== A0A5F4CSF0, Ig-like domain-containing protein in Canis lupus ==

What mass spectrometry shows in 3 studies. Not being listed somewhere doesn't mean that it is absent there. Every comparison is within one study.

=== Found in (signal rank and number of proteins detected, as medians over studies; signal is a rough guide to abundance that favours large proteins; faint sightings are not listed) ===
• cerebrospinal fluid  rank 22 of 1000 (1 study)

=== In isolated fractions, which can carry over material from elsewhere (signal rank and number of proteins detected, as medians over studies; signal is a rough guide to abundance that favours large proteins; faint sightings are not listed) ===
• cerebrospinal fluid, depleted of abundant proteins  rank 24 of 1100 (1 study)
• cerebrospinal fluid, extracellular vesicles  rank 37 of 1300 (1 study)
• cerebrospinal fluid, SEC fraction 4  rank 42 of 1100 (1 study)
• cerebrospinal fluid, SEC fraction 5  rank 44 of 1200 (1 study)
• cecum, mucus  rank 82 of 2700 (1 study)
• distal colon, mucus  rank 150 of 3600 (1 study)
• proximal colon, mucus  rank 220 of 3200 (1 study)
• duodenum, mucus  rank 370 of 3300 (1 study)
• ileum, mucus  rank 450 of 3100 (1 study)
• jejunum, mucus  rank 1000 of 3500 (1 study)

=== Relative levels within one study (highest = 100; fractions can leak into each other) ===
• fractions of cerebrospinal fluid: whole 100, depleted of abundant proteins 70, SEC fraction 4 37, extracellular vesicles 33, down to SEC fraction 5 28

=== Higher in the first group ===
• uncomplicated babesiosis vs healthy — serum of domestic dogs — 1.9-fold (n=18)
• complicated babesiosis vs healthy — serum of domestic dogs — 1.3-fold (n=14)

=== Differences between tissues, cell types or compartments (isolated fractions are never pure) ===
• SEC fraction 3 (EV-enriched) vs intact CSF — pooled cerebrospinal fluid from dogs — 3.1-fold lower (n=3)